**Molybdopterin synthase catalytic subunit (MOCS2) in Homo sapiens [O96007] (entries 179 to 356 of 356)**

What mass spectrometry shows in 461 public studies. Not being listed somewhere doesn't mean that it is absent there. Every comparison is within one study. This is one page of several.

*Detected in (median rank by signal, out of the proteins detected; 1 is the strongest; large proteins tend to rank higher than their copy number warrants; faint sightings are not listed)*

A431 cells [#3900 of 6200 (2 studies, 2700 to 5000)]
HaCaT cells [#4500 of 8400 (3 studies, 4000 to 5800)]
HT-1080 cells [#4500 of 8200 (3 studies, 2200 to 5100)]
glioblastoma [#4500 of 8300 (2 studies, 2500 to 6500)]
interventricular septum [#3700 of 5400 (1 study)]
cerebral cortex [#3700 of 5600 (3 studies, 3000 to 3800)]
HFFF2 cells [#4100 of 6700 (1 study)]
prefrontal cortex [#4600 of 8500 (1 study)]
low-grade serous ovarian carcinoma cell lines [#3700 of 5500 (1 study)]
MM.1S cells [#4100 of 6800 (5 studies, 2600 to 4400)]
anterior lens capsule [#3700 of 5500 (1 study)]
SH-SY5Y cells [#4300 of 7500 (7 studies, 3800 to 5100)]
HFFF2 cells (Homo sapiens with Human betaherpesvirus 5) [#4100 of 6800 (1 study)]
Caco-2 cells [#4200 of 7100 (2 studies, 4200 to 4300)]
Caco-2 cells (Homo sapiens with Severe acute respiratory syndrome coronavirus 2) [#4300 of 7400 (1 study)]
cardiac organoids [#4100 of 6600 (1 study)]
iPSC-derived cardiomyocytes [#4100 of 6500 (3 studies, 2700 to 7000)]
LP-1 cells [#4600 of 8100 (1 study)]
iPSC-derived endothelial cells [#4200 of 6700 (1 study)]
MCF7 and T47D cells [#4500 of 7400 (1 study)]
transplanted colon organoids [#4200 of 6700 (1 study)]
H460 cells [#4200 of 6500 (1 study)]
MRC-5 cells (Homo sapiens with Simian adenovirus Y25 with Severe acute respiratory syndrome coronavirus 2) [#4000 of 5900 (1 study)]
NALM-6 cells [#4700 of 8100 (1 study)]
NCI-H1975 cells [#4700 of 7900 (1 study)]
QBI-293 cells [#4400 of 7000 (1 study)]
neural progenitor cells [#4600 of 7500 (2 studies, 4300 to 4800)]
breast [#4500 of 7300 (1 study)]
melanoma cells [#4600 of 7400 (1 study)]
iPSC-derived macrophages [#5100 of 9100 (1 study)]
MCF10A cells [#4900 of 8400 (2 studies, 4600 to 5100)]
exocrine pancreas parenchyma [#4100 of 5900 (1 study)]
PSN1 cells [#5000 of 8900 (1 study)]
MRC-5 cells [#4100 of 5900 (1 study)]
cervical squamous cell carcinoma cells [#4300 of 6300 (1 study)]
embryonic stem cells [#4900 of 8100 (2 studies, 4200 to 5500)]
T-REx-293 cells [#5100 of 8900 (1 study)]
SK-MEL-28 cells [#5600 of 11000 (1 study)]
iPSC-derived microglia [#4400 of 6500 (1 study)]
embryoid bodies [#5200 of 9000 (1 study)]
ovarian tumor [#5200 of 8900 (1 study)]
A549-hACE2 cells (Homo sapiens with Severe acute respiratory syndrome coronavirus 2) [#4500 of 6700 (1 study)]
1321N1 cells [#5700 of 11000 (1 study)]
GP2d cells [#4500 of 6700 (1 study)]
MFM223 and MDA-MB-231 cells [#4600 of 6900 (1 study)]
induced pluripotent stem cells [#5000 of 8100 (5 studies, 4300 to 6600)]
SK-MEL-2 cells [#5000 of 8000 (1 study)]
A549-hACE2 cells [#4500 of 6700 (1 study)]
MIA PaCa-2 cells [#4600 of 6900 (2 studies, 3400 to 5800)]
pancreatic neuroendocrine neoplasm [#4600 of 7000 (1 study)]
K029A cells [#4500 of 6600 (1 study)]
MDA-MB-468 cells [#5800 of 11000 (1 study)]
NCI-H660 cells [#5400 of 9500 (1 study)]
Merkel cell carcinoma xenograft tumor (Homo sapiens with Mus musculus) [#5800 of 11000 (1 study)]
OPM-2 cells [#5100 of 8100 (1 study)]
breast tumor [#4600 of 6700 (1 study)]
lentoid bodies [#5300 of 8700 (1 study)]
LS180 cells [#6000 of 11000 (1 study)]
neural stem cells [#5300 of 8400 (2 studies, 4600 to 5900)]
liver metastasis [#4800 of 7000 (1 study)]
OCI-Ly1 cells [#5200 of 7900 (1 study)]
RC-K8 cells [#5200 of 7800 (1 study)]
mammary xenograft tumor (Homo sapiens with Mus musculus) [#5300 of 8100 (1 study)]
mobilized peripheral blood CD34+ cells [#5500 of 8300 (1 study)]
TT cells [#5500 of 8100 (1 study)]
endothelial colony forming cells [#5700 of 8300 (1 study)]
ARPE-19 cells [#5700 of 8300 (1 study)]
SNU-C5 cells (Homo sapiens with Escherichia coli) [#6200 of 9100 (1 study)]

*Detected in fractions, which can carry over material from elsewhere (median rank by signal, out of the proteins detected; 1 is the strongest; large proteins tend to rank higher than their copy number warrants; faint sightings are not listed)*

IMR-90 cells, soluble fraction [#2100 of 7100 (1 study)]

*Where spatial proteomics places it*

cytosol [Flp-In 293 cells, U2OS cells, HEK293 cells, SGBS adipocytes, SGBS preadipocytes]

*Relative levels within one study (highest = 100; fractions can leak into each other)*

central nervous system cancer cell lines 100, pleura cancer cell lines 80, autonomic ganglia cancer cell lines 63, bone cancer cell lines 54, down to urinary tract cancer cells 29
LCC2 cells 100, HCC1937 cells 77, SK-BR-3 cells 59, HCC70 cells 53, down to HCC1954 cells 40
T47D cells 100, MCF7 cells 56, HCC38 cells 49, MDA-MB-157 cells 43, down to SUM149PT cells 26
HCC1937 cells 100, MDA-MB-231 cells 87, BT-549 cells 78, MDA-MB-453 cells 77, down to HCC1599 cells 35
foreskin fibroblasts 100, embryoid bodies 25, induced pluripotent stem cells 25
HT-29 cells 100, RKO cells 81, induced pluripotent stem cells 31
foreskin fibroblasts 100, embryoid bodies 53, embryonic stem cells 41
SH-4 cells 100, A375 cells 74, SK-MEL-3 cells 58, SK-MEL-1 cells 53, down to G-361 cells 29
A3 cells 100, DND-41 cells 94, Jurkat cells 84, PF-382 cells 78, down to LC4-1 cells 16
U2OS cells 100, HEK293T cells 94, RPE1 cells 86, HCT116 cells 42
HLE cells 100, HLF cells 89, SNU-182 cells 76, Huh7 cells 76, down to HepG2 cells 26
Jurkat cells 100, LPS141 cells 99, BLM cells 81, SK-MEL-147 cells 80, down to NCI-H2030 cells 21
HLE cells 100, HLF cells 89, Huh7 cells 77, SNU-182 cells 76, down to HepG2 cells 26
NCI-H1975 cells culture medium 100, NCI-H1437 cells culture medium 67, NCI-H23 cells culture medium 37

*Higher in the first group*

adrenocortical tumour vs normal adrenal tissue, in adrenal gland tissue from children: 1.6x (n=32)
osteogenic induction for 14 days vs growth medium (day 0), mock control cells, in human ASC/TERT1 adipose-derived mesenchymal stem cells carrying an empty vector: 1.5x (n=3)
SARS-CoV-2 infection (24 h) vs mock, in human Calu-3 cells: 1.6x (n=3)
day 120 vs day 0 of differentiation, in human cerebral organoids derived from stem cells: 1.9x (n=4)
cortical organoids (IDMA medium) vs undifferentiated iPSCs, in 10-week cortical organoids differentiated from human induced pluripotent stem cells vs human induced pluripotent stem cells (UCLiOO017-A-1 line): 1.9x (n=3)
conversion into adipocyte-like cells vs non-converted fibroblasts, in normal human dermal fibroblasts cultured in vitro: 1.7x (n=6)
YRDC knockdown vs control knockdown, both in high threonine medium, in human GSC456 glioblastoma stem cells: 1.4x (n=4)
auranofin vs untreated control, in human HCT116 colorectal carcinoma cells: 2.7x (n=3)
HNF4A DNA-binding domain deletion vs wild type, at day 16, in immature hepatocytes (day 16 of differentiation) derived from human embryonic stem cells: 2x (n=4)
day 1 vs day 0 of neuronal differentiation, in H9 human embryonic stem cells differentiating into induced neurons by NGN2 induction: 1.9x (n=2)
day 2 vs day 0 of neuronal differentiation, in H9 human embryonic stem cells differentiating into induced neurons by NGN2 induction: 2.6x (n=2)
day 4 vs day 0 of neuronal differentiation, in H9 human embryonic stem cells differentiating into induced neurons by NGN2 induction: 2.7x (n=2)
day 6 vs day 0 of neuronal differentiation, in H9 human embryonic stem cells differentiating into induced neurons by NGN2 induction: 2.2x (n=2); this study has 3 more such comparisons
day 7 of neuronal induction vs undifferentiated iPSCs, in human iPSC-derived cells carrying doxycycline-inducible NGN2, cultured feeder-free: 2.8x (n=3)
day 14 of neuronal induction vs undifferentiated iPSCs, in human iPSC-derived cells carrying doxycycline-inducible NGN2, cultured feeder-free: 2.6x (n=3)
day 60 vs day 5 of maturation, wild type, in human iPSC-derived cardiomyocytes: 14x (n=3)
day 60 vs day 5 of maturation, cTnC D65A mutant, in human iPSC-derived cardiomyocytes: 2x (n=3)
chronic BRAF-inhibitor resistant vs parental, both DMSO-treated, in human K029A melanoma cells: 1.8x (n=3)
actinomycin D (18 h) vs untreated, in human MDA-MB-231 breast cancer cells: 1.6x (n=5)
CX-5461 (18 h) vs untreated, in human MDA-MB-231 breast cancer cells: 1.6x (n=5)
formalin-fixed paraffin-embedded vs fresh frozen preservation, in WHO grade I meningioma tumour tissue from patients: 2.7x (n=8)
IGF1 supplementation vs none, day 5 of differentiation, in primary human myotubes differentiated in culture from skeletal muscle myoblasts in serum-free medium: 2x (n=4)
IGF1 supplementation vs none, day 7 of differentiation, in primary human myotubes differentiated in culture from skeletal muscle myoblasts in serum-free medium: 1.6x (n=4)
IGF1 supplementation vs none, day 10 of differentiation, in primary human myotubes differentiated in culture from skeletal muscle myoblasts in serum-free medium: 2.1x (n=4)
day 10 vs day 1 of differentiation, with IGF1, in primary human myotubes differentiated in culture from skeletal muscle myoblasts in serum-free medium: 2.4x (n=4)
day 8 vs day 0 of neuronal induction, 2D culture, in human ReNcell neural stem cells differentiated into neurons: 1.4x (n=2)
day 18 vs day 0 of neuronal induction, 2D culture, in human ReNcell neural stem cells differentiated into neurons: 1.5x (n=2)
periodontitis vs periodontally healthy, in whole saliva of adults aged 55-64 years: 1.7x (n=15)
10 µM TBBPS vs DMSO (8 days), in in vitro differentiated human SGBS adipocytes: 1.6x (n=4)
2 days after wounding vs 1 day after wounding, in full-thickness skin biopsies from leg wounds of healthy older adults: 1.5x (n=14)
7 days after wounding vs 1 day after wounding, in full-thickness skin biopsies from leg wounds of healthy older adults: 1.3x (n=14)
early-onset Alzheimer's disease vs age-matched cognitively unimpaired younger controls, in post-mortem middle temporal lobe grey matter from human donors: 1.8x (n=11)
2% DMSO vs N2B27 medium without DMSO, in human naive pluripotent stem cells differentiated in 2D culture toward trophectoderm: 2x
etoposide-resistant WERI-ETOR vs parental WERI-RB1, in human WERI-RB1 retinoblastoma cells: 1.6x (n=5)

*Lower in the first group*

6 Gy irradiation (48 h) vs untreated, in PBRM1 knockout cells, in human 1BR3-hTERT immortalized fibroblasts: 1.7x (n=2)
dBET6-resistant vs parental, in human A1847 ovarian cancer cells: 1.6x (n=4)
thalidomide-degrader-resistant vs parental, in human A1847 ovarian cancer cells: 1.8x (n=4)
tazemetostat vs DMSO, wild-type HIV-1 infection, in human CD4+ T cells infected in vitro with wild-type HIV-1: 2.1x (n=6)
STM METTL3 inhibitor vs DMSO, in cultured human cells: 1.5x (n=4)
orthochromatic stage vs polychromatophilic stage, in FACS-sorted erythroid cells from in vitro differentiation of human CD34+ hematopoietic stem and progenitor cells: 1.5x (n=4)
Alzheimer's disease (Braak 4-6) vs non-demented controls (Braak 0-3), in frontal cortex tissue homogenates from human donors: 1.7x (n=30)
MRPS27 knockout vs wild type, in human HEK293 cells: 1.9x (n=4)
HA-tagged Orf9b expression vs mock, in TOM70 knockdown cells, in human HEK293 cells grown on galactose medium: quantified only in KD mock (n=4)
chronic heat stress 39 °C for 1 day vs 37 °C, wild type, in human HEK293T cells: 1.7x (n=3)
cPDS vs untreated, in human HEK293T cells: 1.5x (n=5)
HCMV infection (48 h) vs mock, in wild-type cells, in human HFF-1 foreskin fibroblasts: 1.8x (n=4)
MG132 (from 2 h after infection) vs no MG132, in vaccinia virus infection at 12 h, in human HFFF-TERT fibroblasts: 1.4x (n=3)
Torin2 (24 h) vs DMSO, in human HMC3 microglial cells: 1.5x (n=3)
BSO vs untreated, in PSTK knockout cells, in human HT-1080 cells: 1.6x (n=5)
10 µM DUBTAC A1 (48 h) vs DMSO, in human Huh7 cells: 1.7x (n=3)
iPSC 201B7 vs parental dermal fibroblasts, in human induced pluripotent stem cells 201B7 vs human dermal fibroblasts HDF1388 in culture: 3.2x (n=3)
day 10 of neuronal differentiation vs undifferentiated iPSCs, in human KOLF2.1J iPSCs differentiated into neurons in culture: 2.3x (n=5)
day 4 of differentiation vs day 0 iPSCs, in human Ff-I01 iPSCs differentiated into hepatocyte-like cells in 2D culture: 1.5x (n=2)
PMA vs untreated, in SNORD98-inactivated cells, in human K562 cells with SNORD98 gene inactivated: 2.6x (n=4)
large cell neuroendocrine carcinoma vs adenocarcinoma, in early-stage non-small cell lung cancer tumours: 1.5x (n=10)
long-term estrogen-deprived (LTED) vs parental, both serum-starved and unstimulated, in human MCF7 breast cancer cells: 8.3x (n=3)
tamoxifen-resistant (TAMR) vs parental, both serum-starved and unstimulated, in human MCF7 breast cancer cells: 14x (n=3)
long-term estrogen-deprived (LTED) cells in their own estrogen-free medium vs parental cells in normal medium, in human MCF7 breast cancer cells: 7.9x (n=3)
tamoxifen-resistant (TAMR) cells with 4-hydroxytamoxifen vs parental cells in normal medium, in human MCF7 breast cancer cells: 7.7x (n=3)
long-term estrogen deprivation vs parental regular medium, in human MCF7 breast cancer cells: 9.8x (n=3)
CD44 siRNA knockdown vs control, in human MDA-MB-231 breast cancer cells: 1.4x (n=3)
palbociclib (7 days) vs DMSO, in serum-containing medium, in human MDA-MB-231 breast cancer cells: 1.6x (n=2)
palbociclib (7 days) vs DMSO, serum-free medium for the last 24 h, in human MDA-MB-231 breast cancer cells: 1.5x (n=3)
radioresistant OE33R vs parental radiosensitive OE33P, in human OE33 oesophageal adenocarcinoma cells: 1.8x (n=4)
compound T (48 h) vs DMSO, in human PC3 cells: 2x (n=3)
retinoic acid then retinoic acid plus TPA in 10% FBS for 6 days vs undifferentiated, in human SH-SY5Y neuroblastoma cells: 1.8x (n=3)
acidic pH 6.4 vs pH 7.4, both in hypoxia, in human SW1222 colorectal cancer cells: 1.6x (n=3)
GPX1 shRNA knockdown vs non-targeting control shRNA, in human T-5H-FC#1 myxoid liposarcoma model cells transduced with lentiviral shRNA, grown as adherent monolayer cultures: 2.4x (n=3)
temozolomide for 6 days vs untreated, in human U251 glioblastoma cells under continuous temozolomide treatment: 1.6x (n=5)

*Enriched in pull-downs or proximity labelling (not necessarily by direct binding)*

TwinStrep-AMPK alpha1 pull-down vs vector control pull-down, in Strep affinity pull-downs from human HEK293T cells: quantified only in AMPK alpha1 bait (n=3)
Af1521 beads vs empty beads, with wild-type PARP14 expressed, in Af1521 macrodomain pull-downs from human HEK293T cells expressing YFP-PARP14 vs empty control-bead pull-downs from human HEK293T cells expressing YFP-PARP14: 3.1x (n=5, technical repeats)
Af1521 beads vs empty beads, with macrodomain 1 mutant PARP14 expressed, in Af1521 macrodomain pull-downs from human HEK293T cells expressing YFP-PARP14 vs empty control-bead pull-downs from human HEK293T cells expressing YFP-PARP14: 2.3x (n=5, technical repeats)
GFP-IQSEC1 variant 4 pull-down vs GFP alone, in GFP-Trap pull-downs from human PC3 prostate cancer cells: quantified only in IQSEC1 v4 (n=3)
G3BP1-APEX vs NES-APEX pull-down, both with QUMA-1 and arsenate stress, in streptavidin pull-downs of APEX-biotinylated proteins from tetracycline-induced human U2OS cells under sodium arsenate stress: 3.7x (n=4)
GFP-VPS4a pull-down vs GFP control pull-down, in anti-GFP pull-downs from human U2OS cells: quantified only in VPS4a bait (n=3)

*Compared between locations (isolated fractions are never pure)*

density fraction 8 vs fraction 1, in extracellular vesicles isolated by density gradient from postmortem brain tissue of individuals with Alzheimer's disease: 4.1x lower (n=5)
nucleus vs cytosol, resting cells, in Homo sapiens CD4+ T cells: 5.6x lower (n=3)
membrane/organelle fraction vs cytosol, resting cells, in Homo sapiens CD4+ T cells: 2.6x lower (n=3)
fibroblasts vs iPSCs, in Homo sapiens: 4.1x higher (n=3)
foreskin fibroblasts vs H9 embryonic stem cells, in Homo sapiens: 2.3x higher (n=3)
nuclear fraction vs cytoplasmic fraction, in Homo sapiens HEK293F cells: quantified only in cytoplasm input (n=4)
HepG2 cells vs PH5CH hepatocytes, in Homo sapiens: 2.1x lower (n=3)
HT-29 cells vs iPSCs, in Homo sapiens: 3.1x higher (n=3)

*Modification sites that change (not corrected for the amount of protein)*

K39 ubiquitylation (GlyGly on lysine) (O96033): atrial fibrillation vs sinus rhythm, in left atrial appendage tissue of patients undergoing cardiac valve surgery: 1.7x higher (n=3)
S20 phosphorylation (O96007): 30 min anti-IgM stimulation vs unstimulated, both with DMSO solvent, in human BL-2 Burkitt lymphoma cells: 1.7x higher (n=2)
S20 phosphorylation (O96007): 10% serum (10 min) vs untreated, in human cardiac myocytes (HCM) in culture: 3x higher (n=4)
S20 phosphorylation (O96007): 10% serum (10 min) vs untreated, in human DLD-1 cells: 1.8x higher (n=4)
S20 phosphorylation (O96007): hydrocortisone (2.75 µM, 48 h) vs vehicle, in human H1944 lung adenocarcinoma cells grown after hormone deprivation: 2.3x lower (n=3)
S20 phosphorylation (O96007): long-term estrogen-deprived (LTED) vs parental, both serum-starved and unstimulated, in human MCF7 breast cancer cells: 14x lower (n=3)
S20 phosphorylation (O96007): tamoxifen-resistant (TAMR) vs parental, both serum-starved and unstimulated, in human MCF7 breast cancer cells: 23x lower (n=3)
S20 phosphorylation (O96007): USP7 inhibitor (2 h) vs untreated, in human retinal pigment epithelial cells: 1.5x higher (n=3)
S20 phosphorylation (O96007): USP7 inhibitor (4 h) vs untreated, in human retinal pigment epithelial cells: 1.4x higher (n=2)
S20 phosphorylation (O96007): LB-100 (4 µM, 12 h) vs untreated, in human SW-480 colorectal adenocarcinoma cells: 1.9x higher (n=4)
S20 phosphorylation (O96007): hypoxia and glucose deprivation vs normoxia and glucose-replete, in human T24 bladder cancer cells: 2.2x lower (n=3)